**PE P-18:1_20:1**

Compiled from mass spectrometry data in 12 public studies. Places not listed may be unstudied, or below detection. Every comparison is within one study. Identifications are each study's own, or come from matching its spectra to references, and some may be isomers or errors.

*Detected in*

brain (Mus musculus) | 2 studies
liver (Mus musculus) | 2 studies
superior frontal grey matter (Homo sapiens) | 1 study
superior frontal white matter (Homo sapiens) | 1 study
superior parietal grey matter (Homo sapiens) | 1 study
superior parietal white matter (Homo sapiens) | 1 study
HCT116 spheroids (Homo sapiens) | 1 study
HT-29 spheroids (Homo sapiens) | 1 study
MCF-7 cells (Homo sapiens) | 1 study
A549 cells (Homo sapiens) | 1 study
MIA PaCa-2 cells (Homo sapiens) | 1 study
ear skin (Mus musculus) | 1 study
eye (Mus musculus) | 1 study
bone marrow-derived macrophages (Mus musculus) | 1 study
embryonic fibroblasts (Mus musculus) | 1 study
lung (Mus musculus) | 1 study
CD8+ T cells (Mus musculus) | 1 study

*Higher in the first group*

bone marrow-derived macrophages from male C57BL/6J mice; TLR2 ligand (48 h) vs untreated: 2-fold (n=4)
bone marrow-derived macrophages from male C57BL/6J mice; TLR7 ligand (48 h) vs untreated: 2.3-fold (n=4)
bone marrow-derived macrophages from male C57BL/6J mice; TLR9 ligand (48 h) vs untreated: 2.4-fold (n=4)
bone marrow-derived macrophages differentiated in culture from C57BL/6J mice; TLR2 ligand (48 h) vs untreated: 2.3-fold (n=4)
bone marrow-derived macrophages differentiated in culture from C57BL/6J mice; TLR7 ligand (48 h) vs untreated: 2.2-fold (n=4)
bone marrow-derived macrophages differentiated in culture from C57BL/6J mice; TLR9 ligand (48 h) vs untreated: 2.3-fold (n=4)
bone marrow-derived macrophages from C57BL/6J mice; TLR2 ligand (48 h) vs untreated, wild type: 1.7-fold (n=4)
bone marrow-derived macrophages from C57BL/6J mice; TLR2 ligand (48 h) vs untreated, TRIF knockout: 1.6-fold (n=4)
bone marrow-derived macrophages from C57BL/6J mice; TLR4 ligand (48 h) vs untreated, TRIF knockout: 1.9-fold (n=3)
bone marrow-derived macrophages from C57BL/6J mice; TLR2 ligand (48 h) vs untreated: 1.6-fold (n=4)
bone marrow-derived macrophages from C57BL/6J mice; TLR9 ligand (48 h) vs untreated: 1.7-fold (n=4)
bone marrow-derived macrophages from C57BL/6J mice, IFNAR knockout; TLR4 ligand vs untreated, in IFNAR knockout cells: 1.9-fold (n=4)
activated OT-I CD8+ T cells from mice expanded in culture; phosphoethanolamine (5 days) vs control medium: 1.5-fold (n=5)

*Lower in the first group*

bone marrow-derived macrophages from male C57BL/6J mice; acetylated LDL preload vs untreated: 2.6-fold (n=4)
bone marrow-derived macrophages differentiated in culture from C57BL/6J mice; TLR3 ligand (48 h) vs untreated: 1.6-fold (n=4)
bone marrow-derived macrophages from C57BL/6J mice; TLR3 ligand (48 h) vs untreated, wild type: 1.5-fold (n=3)
bone marrow-derived macrophages from C57BL/6J mice, wild-type; interferon-beta vs untreated: 1.5-fold (n=4)
bone marrow-derived macrophages from C57BL/6J mice, wild-type; TLR4 ligand plus interferon-gamma vs untreated: 1.7-fold (n=4)
bone marrow-derived macrophages from C57BL/6J mice, IFNAR knockout; TLR4 ligand plus interferon-gamma vs untreated, in IFNAR knockout cells: 2.5-fold (n=4)